SLC25A31 – ADP/ATP translocase 4 in Bos taurus

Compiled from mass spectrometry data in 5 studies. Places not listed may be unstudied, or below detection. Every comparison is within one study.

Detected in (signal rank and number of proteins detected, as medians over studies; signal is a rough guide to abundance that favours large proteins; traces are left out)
- sperm [#37 of 1700 (3 studies, 30 to 50)]
- embryo [#730 of 1700 (1 study)]
- 8-12 cell embryo [#720 of 1600 (1 study)]
- 4-6 cell embryo [#870 of 1600 (1 study)]

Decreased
- pools of 4 in vivo-developed embryos from Holstein donor cows | blastocyst vs 8-12 cell stage | 5.5-fold (n=4)